# Whole-cell proteome of an engineered Pseudomonas putida KT2440 indigoidine strain (strain 2162) [1-229 of 1837]

Strain 2162 is a Pseudomonas putida KT2440 derivative from a project that couples production of the blue pigment indigoidine to growth on para-coumarate, a lignin-derived aromatic acid. Indigoidine is made from glutamine by a heterologous non-ribosomal peptide synthetase, and the host carries multiple gene deletions chosen with a genome-scale metabolic model. Whole cells were lysed and their proteins measured by label-free data-independent mass spectrometry.

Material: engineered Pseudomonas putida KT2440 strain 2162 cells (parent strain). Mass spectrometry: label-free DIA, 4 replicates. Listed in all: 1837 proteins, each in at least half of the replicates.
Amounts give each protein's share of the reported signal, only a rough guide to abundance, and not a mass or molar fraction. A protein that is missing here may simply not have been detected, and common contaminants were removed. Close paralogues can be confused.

- Elongation factor Tu-B (tufB/tufA) [Q88QN7]  34000 ppm
- Enoyl-CoA hydratase/aldolase (ech) [Q88HJ8]  17000 ppm
- Chaperonin GroEL (groEL) [Q88N55]  16000 ppm
- Succinate--CoA ligase [ADP-forming] subunit beta (sucC) [Q88FB2]  15000 ppm
- Vanillin dehydrogenase (vdh) [Q88HJ9]  14000 ppm
- Arginine deiminase (arcA) [Q88P52]  13000 ppm
- Outer membrane protein OprF (oprF) [Q88L46]  12000 ppm
- 4-hydroxybenzoate hydroxylase (pobA) [Q88H28]  12000 ppm
- ATP synthase subunit alpha (atpA) [Q88BX2]  12000 ppm
- Isocitrate lyase (aceA) [Q88FI0]  12000 ppm
- Antioxidant, AhpC/Tsa family (PP_1084) [Q88NW9]  11000 ppm
- Aconitate hydratase B (acnB) [Q88KF1]  10000 ppm
- ATP synthase subunit beta (atpD) [Q88BX4]  9800 ppm
- 2-oxoglutarate dehydrogenase, E1 component (kgdA) [Q88FA9]  8800 ppm
- Protocatechuate 3,4-dioxygenase, beta subunit (pcaH) [Q88E12]  8700 ppm
- DNA-directed RNA polymerase subunit beta' (rpoC) [Q88QP1]  8600 ppm
- DNA-directed RNA polymerase subunit beta (rpoB) [Q88QP2]  8600 ppm
- Elongation factor G 1 (fusA) [Q88QN8]  8500 ppm
- Chaperone protein DnaK (dnaK) [Q88DU2]  8100 ppm
- Succinyl-CoA ligase (sucD) [Q88FB3]  7700 ppm
- Ornithine carbamoyltransferase, catabolic (arcB) [Q88P53]  7400 ppm
- Dihydrolipoyl dehydrogenase (lpdG) [Q88FB1]  7300 ppm
- 30S ribosomal protein S1 (rpsA) [Q88M03]  7000 ppm
- Aldehyde dehydrogenase family protein (PP_0545) [Q88QE9]  6900 ppm
- Isocitrate dehydrogenase, NADP-dependent, monomeric-type (PP_4012) [Q88FS1]  6600 ppm
- Glutamine synthetase (glnA) [Q88CY3]  6500 ppm
- Dihydrolipoyllysine-residue succinyltransferase component of 2-oxoglutarate dehydrogenase complex (kgdB) [Q88FB0]  6400 ppm
- Large ribosomal subunit protein uL1 (rplA) [Q88QP4]  6300 ppm
- Outer membrane protein H1 (oprH) [Q88NM2]  6300 ppm
- DNA-directed RNA polymerase subunit alpha (rpoA) [Q88QL1]  6200 ppm
- Citrate synthase (gltA) [Q88FA4]  6100 ppm
- Alkyl hydroperoxide reductase, C subunit (ahpC) [Q88K52]  6000 ppm
- Large ribosomal subunit protein uL5 (rplE) [Q88QM3]  5900 ppm
- Protein kinase (PP_0397) [Q88QU0]  5700 ppm
- Alcohol dehydrogenase, zinc-containing (PP_3839) [Q88G86]  5300 ppm
- Chaperone protein ClpB (clpB) [Q88Q71]  5300 ppm
- Polyribonucleotide nucleotidyltransferase (pnp) [Q88DW0]  5100 ppm
- Feruloyl-CoA-synthetase (fcs) [Q88HK0]  5100 ppm
- Agglutination protein (tolC) [Q88EE6]  5100 ppm
- Succinate dehydrogenase flavoprotein subunit (sdhA) [Q88FA7]  4900 ppm
- Large ribosomal subunit protein uL10 (rplJ) [Q88QP3]  4400 ppm
- Chaperone protein HtpG (htpG) [Q88FB9]  4400 ppm
- Ketol-acid reductoisomerase (NADP(+)) (ilvC) [Q88DZ0]  4300 ppm
- Carbamoyl phosphate synthase large chain (carB) [Q88DU6]  4300 ppm
- Large ribosomal subunit protein bL12 (rplL) [P0A157]  4100 ppm
- Elongation factor Ts (tsf) [Q88MH9]  4000 ppm
- Succinate dehydrogenase, iron-sulfur protein (sdhB) [Q88FA8]  4000 ppm
- Ribonucleoside-diphosphate reductase (nrdA) [Q88NM8]  4000 ppm
- Pyruvate dehydrogenase E1 component (aceE) [Q88QZ5]  3900 ppm
- Beta-ketoadipyl CoA thiolase PcaF (pcaF) [Q88N39]  3900 ppm
- Catalase-peroxidase (katG) [Q88GQ0]  3900 ppm
- Small ribosomal subunit protein uS4 (rpsD) [Q88QL2]  3700 ppm
- Malic enzyme (maeB) [Q88CU5]  3700 ppm
- Large ribosomal subunit protein uL2 (rplB) [Q88QN2]  3600 ppm
- Small ribosomal subunit protein uS3 (rpsC) [Q88QM9]  3500 ppm
- Trigger factor (tig) [Q88KJ1]  3500 ppm
- Small ribosomal subunit protein uS7 (rpsG) [Q88QN9]  3500 ppm
- Xenobiotic reductase, putative (PP_1478) [Q88MU0]  3500 ppm
- DNA-binding stress protein, putative (PP_1210) [Q88NJ7]  3400 ppm
- Large ribosomal subunit protein uL6 (rplF) [Q88QM0]  3300 ppm
- Large ribosomal subunit protein uL3 (rplC) [Q88QN5]  3300 ppm
- DNA-binding protein HU-beta (hupB) [Q88KI7]  3300 ppm
- Oxaloacetate decarboxylase, alpha subunit (oadA) [Q88C37]  3200 ppm
- Glyceraldehyde-3-phosphate dehydrogenase (gap-2) [Q88KZ0]  3200 ppm
- Universal stress protein family (PP_2648) [Q88JK1]  3100 ppm
- Co-chaperonin GroES (groES) [Q88N56]  3000 ppm
- Glutamate synthase, large subunit (gltB) [Q88CV4]  3000 ppm
- Large ribosomal subunit protein uL16 (rplP) [Q88QM8]  2900 ppm
- Outer membrane protein OprE3 (oprQ) [Q88R66]  2900 ppm
- Ferroxidase (bfr) [Q88NX1]  2900 ppm
- Argininosuccinate synthase (argG) [P59604]  2900 ppm
- Ribonuclease E (rne) [Q88LM4]  2900 ppm
- Large ribosomal subunit protein uL15 (rplO) [Q88QL6]  2900 ppm
- Small ribosomal subunit protein uS10 (rpsJ) [Q88QN6]  2800 ppm
- Large ribosomal subunit protein uL4 (rplD) [Q88QN4]  2800 ppm
- Surface adhesion protein, putative (PP_0168) [Q88RG2]  2800 ppm
- Electron transfer flavoprotein, beta subunit (PP_4202) [Q88F96]  2700 ppm
- Phosphoenolpyruvate synthase (ppsA) [Q88L53]  2700 ppm
- ATP synthase subunit b (atpF) [Q88BX0]  2700 ppm
- Elongation factor Tu-A (tufA) [Q88QP8]  2700 ppm
- Type VI secretion system effector, Hcp1 family (PP_3089) [Q88IB0]  2600 ppm
- Amino acid ABC transporter, periplasmic amino acid-binding protein (PP_1071) [Q88NY2]  2600 ppm
- Large ribosomal subunit protein uL18 (rplR) [Q88QL9]  2500 ppm
- Small ribosomal subunit protein uS9 (rpsI) [Q88N96]  2500 ppm
- Large ribosomal subunit protein bL25 (rplY) [Q88PX7]  2500 ppm
- Glutaminase-asparaginase (ansB) [Q88K39]  2400 ppm
- D-3-phosphoglycerate dehydrogenase (serA) [Q88CM5]  2400 ppm
- LysM domain protein (PP_0258) [Q88R76]  2300 ppm
- Malate synthase G (glcB) [Q88QX8]  2300 ppm
- Translation initiation factor IF-2 (infB) [Q88DV7]  2300 ppm
- Sulfate adenylyltransferase subunit 1 (cysNC) [Q88NA8]  2300 ppm
- Large ribosomal subunit protein bL21 (rplU) [Q88Q10]  2200 ppm
- Sulphite reductase hemoprotein, beta subunit (cysI) [Q88KB9]  2200 ppm
- Large ribosomal subunit protein uL14 (rplN) [Q88QM5]  2200 ppm
- Small ribosomal subunit protein uS2 (rpsB) [Q88MI0]  2200 ppm
- Outer membrane lipoprotein OprI (oprI) [Q88KG8]  2200 ppm
- Valine--tRNA ligase (valS) [Q88P76]  2100 ppm
- 3-oxoadipate CoA-transferase, subunit A (pcaI) [Q88FX5]  2100 ppm
- Large ribosomal subunit protein bL19 (rplS) [Q88MV3]  2100 ppm
- Large ribosomal subunit protein bL9 (rplI) [Q88DF1]  2100 ppm
- Acetyl-CoA carboxylase, biotin carboxylase (accC-2) [Q88C36]  2100 ppm
- Aspartate--tRNA(Asp/Asn) ligase (aspS) [Q88NJ4]  2100 ppm
- Acetyl-coenzyme A synthetase 1 (acsA1) [Q88EH6]  2100 ppm
- N-carbamoyl-beta-alanine amidohydrolase, putative (PP_4034) [Q88FQ3]  2100 ppm
- Carbamate kinase (arcC) [Q88P54]  2000 ppm
- Flagellin (fliC) [Q88ES5]  2000 ppm
- Glutamate synthase, small subunit, putative (PP_4037) [Q88FQ1]  2000 ppm
- Phosphoribosylformylglycinamidine synthase (purL) [Q88P16]  2000 ppm
- NADH-quinone oxidoreductase subunit G (nuoG) [Q88FH2]  2000 ppm
- Elongation factor P (efp) [Q88LS0]  2000 ppm
- Probable cytosol aminopeptidase (pepA) [Q88P73]  1900 ppm
- Fructose-1,6-bisphosphate aldolase (fda) [Q88D67]  1900 ppm
- Nucleoside diphosphate kinase (ndk) [Q88PK1]  1900 ppm
- Adenylosuccinate synthetase (purA) [Q88DD8]  1900 ppm
- Ribose-phosphate pyrophosphokinase (prs) [Q88PX6]  1900 ppm
- NAD-specific glutamate dehydrogenase (PP_2080) [Q88L55]  1800 ppm
- Small ribosomal subunit protein uS5 (rpsE) [Q88QL8]  1800 ppm
- Large ribosomal subunit protein uL11 (rplK) [Q88QP5]  1800 ppm
- Putrescine ABC transporter, periplasmic putrescine-binding protein (potF-2) [Q88CJ9]  1800 ppm
- Transcription termination/antitermination protein NusA (nusA) [Q88DV6]  1800 ppm
- Electron transfer flavoprotein, alpha subunit (PP_4201) [Q88F97]  1800 ppm
- Large ribosomal subunit protein uL13 (rplM) [Q88N97]  1800 ppm
- ABC transporter, ATP-binding protein (PP_0674) [Q88Q24]  1700 ppm
- Superoxide dismutase [Fe] (sodB) [Q88PD5]  1700 ppm
- Aspartate kinase (PP_4473) [Q88EI9]  1700 ppm
- Lysine--tRNA ligase (lysS) [Q88MS3]  1700 ppm
- Arginine--tRNA ligase (argS) [Q88CU1]  1700 ppm
- Transcription termination factor Rho (rho) [Q88CG7]  1700 ppm
- Alanine--tRNA ligase (alaS) [Q88EI8]  1700 ppm
- Transcriptional regulator MvaT, P16 subunit (PP_1366) [Q88N50]  1700 ppm
- Porin D (oprD) [Q88NK1]  1600 ppm
- Small ribosomal subunit protein bS18 (rpsR) [Q88DE9]  1600 ppm
- Dihydroxy-acid dehydratase (ilvD) [Q88CQ2]  1600 ppm
- Small ribosomal subunit protein bS16 (rpsP) [Q88MV6]  1600 ppm
- Small ribosomal subunit protein uS14 (rpsN) [Q88QM2]  1600 ppm
- Small ribosomal subunit protein uS11 (rpsK) [P59374]  1600 ppm
- Acetyltransferase component of pyruvate dehydrogenase complex (aceF) [Q88QZ6]  1600 ppm
- Enolase (eno) [Q88MF9]  1600 ppm
- Carbonic anhydrase (cynT) [Q88RM9]  1500 ppm
- 2,4-dienoyl-CoA reductase FadH (fadH) [Q88LC7]  1500 ppm
- Protocatechuate 3,4-dioxygenase, alpha subunit (pcaG) [Q88E13]  1500 ppm
- Transketolase (tktA) [Q88D62]  1500 ppm
- Uncharacterized protein (PP_3536) [Q88H29]  1500 ppm
- ATP synthase gamma chain (atpG) [Q88BX3]  1400 ppm
- Small ribosomal subunit protein bS20 (rpsT) [Q88Q95]  1400 ppm
- Large ribosomal subunit protein bL20 (rplT) [Q88K24]  1400 ppm
- Small ribosomal subunit protein bS6 (rpsF) [Q88DE8]  1400 ppm
- GDP-mannose 4,6-dehydratase (gmd) [Q88LX8]  1400 ppm
- DUF1329 domain-containing protein (PP_0766) [Q88PT2]  1400 ppm
- Thioredoxin (trx-2) [Q88CG6]  1400 ppm
- Lipoprotein, putative (PP_1325) [Q88N87]  1400 ppm
- Acyl-CoA dehydrogenase, ferrulic acid biotransformation protein, putative (PP_3354) [Q88HK2]  1400 ppm
- GMP synthase [glutamine-hydrolyzing] (guaA) [Q88P21]  1300 ppm
- Small ribosomal subunit protein uS13 (rpsM) [Q88QL3]  1300 ppm
- Endoribonuclease (PP_5303) [Q88C80]  1300 ppm
- Cold shock protein CspA (cspA-2) [Q88K29]  1300 ppm
- Aromatic-amino-acid aminotransferase (tyrB-1) [Q88LG1]  1300 ppm
- Small ribosomal subunit protein uS8 (rpsH) [Q88QM1]  1300 ppm
- Large ribosomal subunit protein uL22 (rplV) [Q88QN0]  1300 ppm
- Fumarate hydratase, class I (PP_0897) [Q88PF3]  1300 ppm
- Peptidoglycan-associated lipoprotein (pal) [P0A138]  1300 ppm
- Acetolactate synthase (ilvB) [Q88DY8]  1300 ppm
- Phenylalanine--tRNA ligase beta subunit (pheT) [Q88K22]  1300 ppm
- Dihydroorotate dehydrogenase family protein (PP_4038) [Q88FQ0]  1300 ppm
- Isoleucine--tRNA ligase (ileS) [Q88Q92]  1300 ppm
- ATP-dependent RNA helicase DeaD (deaD) [Q88LR1]  1300 ppm
- Chaperone-associated ATPase, putative (PP_3095) [Q88IA4]  1300 ppm
- Acyl carrier protein (acpP) [Q88LL5]  1200 ppm
- ATP-dependent protease ATPase subunit HslU (hslU) [Q88D27]  1200 ppm
- Elongation factor G 2 (fusB/fusA) [Q88FI4]  1200 ppm
- Acetyl-CoA carboxylase, biotin carboxylase (accC-1) [Q88QD6]  1200 ppm
- Glycine--tRNA ligase beta subunit (glyS) [Q88RR9]  1200 ppm
- Isocitrate dehydrogenase (icd) [Q88FS2]  1200 ppm
- Alginate export domain-containing protein (PP_3350) [Q88HK6]  1200 ppm
- Helicase HerA central domain-containing protein (PP_4448) [Q88EL4]  1200 ppm
- Ribosome-recycling factor (frr) [Q88MH7]  1200 ppm
- UPF0312 protein PP_4981 (PP_4981) [Q88D47]  1200 ppm
- Carbamoyl phosphate synthase small chain (carA) [Q88DU5]  1200 ppm
- GTP-binding protein TypA/BipA (PP_5044) [Q88CY5]  1200 ppm
- Pyruvate kinase (pykA) [Q88N54]  1200 ppm
- Enoyl-[acyl-carrier-protein] reductase [NADH] (fabV) [Q88E33]  1200 ppm
- 3-oxoadipate enol-lactone hydrolase (pcaD) [Q88N36]  1200 ppm
- Beta sliding clamp (dnaN) [P0A120]  1200 ppm
- Large ribosomal subunit protein uL24 (rplX) [Q88QM4]  1100 ppm
- Large ribosomal subunit protein uL29 (rpmC) [Q88QM7]  1100 ppm
- Aminotransferase, class I (PP_0817) [Q88PN2]  1100 ppm
- 2-isopropylmalate synthase (leuA) [Q88P28]  1100 ppm
- Citrate synthase (PP_2335) [Q88KF5]  1100 ppm
- Serine hydroxymethyltransferase 2 (glyA2) [Q88Q27]  1100 ppm
- Adenylate kinase (adk) [P0A136]  1100 ppm
- Glucose-6-phosphate isomerase 2 (pgi2/pgi1) [Q88DW7]  1100 ppm
- Threonine synthase (thrC) [Q88MU7]  1100 ppm
- NADH-quinone oxidoreductase subunit C/D (nuoC) [Q88FH5]  1100 ppm
- 3-isopropylmalate dehydrogenase (leuB) [Q88LE5]  1100 ppm
- Glutarate-semialdehyde dehydrogenase (davD) [Q88RC0]  1100 ppm
- Protein translocase subunit SecA (secA) [Q88N69]  1100 ppm
- ATP synthase epsilon chain (atpC) [Q88BX5]  1100 ppm
- 5-aminovalerate aminotransferase DavT (davT) [Q88RB9]  1100 ppm
- DNA gyrase subunit A (gyrA) [Q88M08]  1100 ppm
- Anthranilate synthase, component I (trpE) [Q88QS1]  1000 ppm
- Aminopeptidase N (pepN) [Q88LB8]  1000 ppm
- DNA-binding protein HU, form N (hupN) [Q88P78]  1000 ppm
- Probable efflux pump periplasmic linker TtgA (ttgA) [Q88N30]  1000 ppm
- N(4)-bis(aminopropyl)spermidine synthase C-terminal domain-containing protein (PP_5395) [Q88BY9]  1000 ppm
- HemY protein (hemY) [Q88RE2]  1000 ppm
- Oligopeptidase A (prlC) [Q88RN3]  1000 ppm
- Polyhydroxyalkanoate granule-associated protein GA2 (PP_5007) [Q88D21]  1000 ppm
- Decarboxylase family protein (PP_3662) [Q88GQ6]  1000 ppm
- Porin E (oprE) [Q88R99]  1000 ppm
- Adenylosuccinate lyase (purB) [Q88FR7]  990 ppm
- Lon protease (lon-2) [Q88KI8]  990 ppm
- Leucine--tRNA ligase (leuS) [Q88DN1]  990 ppm
- Threonine--tRNA ligase (thrS) [Q88K27]  990 ppm
- Phosphopantetheine adenylyltransferase (coaD) [Q88CQ7]  970 ppm
- Branched-chain-amino-acid aminotransferase (ilvE) [Q88H54]  970 ppm
- Ferredoxin--NADP reductase (fpr) [Q88MD5]  960 ppm
- Small ribosomal subunit protein uS17 (rpsQ) [Q88QM6]  960 ppm
- Glutamate dehydrogenase (gdhA) [Q88Q23]  960 ppm
- GTP pyrophosphokinase (relA) [Q88MB8]  960 ppm
- Probable efflux pump outer membrane protein TtgC (ttgC) [Q88N32]  960 ppm
- CTP synthase (pyrG) [Q88MG1]  950 ppm
- RNA polymerase sigma factor RpoD (rpoD) [Q88QU7]  930 ppm
- Inorganic pyrophosphatase (ppa) [Q88QF6]  930 ppm
- ATP-dependent Clp protease, ATP-binding subunit ClpA (clpA) [Q88FS5]  930 ppm
- Rod shape-determining protein MreB (mreB) [Q88PB7]  930 ppm
- AsmA domain-containing protein (PP_0287) [Q88R47]  910 ppm
- Aminoglycoside phosphotransferase domain-containing protein (PP_4684) [Q88DY4]  910 ppm
- Uricase/urate oxidase (PP_3099) [Q88IA0]  910 ppm
- Alpha-1,4 glucan phosphorylase (glgP) [Q88CY8]  910 ppm

Alongside elongation factor Tu, GroEL and the tricarboxylic acid cycle enzymes, the enzymes that route para-coumarate to protocatechuate and into the beta-ketoadipate pathway rank high: feruloyl-CoA synthetase (fcs), enoyl-CoA hydratase/aldolase (ech), vanillin dehydrogenase (vdh), 4-hydroxybenzoate hydroxylase (pobA) and protocatechuate 3,4-dioxygenase (pcaH). The arginine deiminase pathway enzymes ArcA and ArcB are also among the most abundant proteins.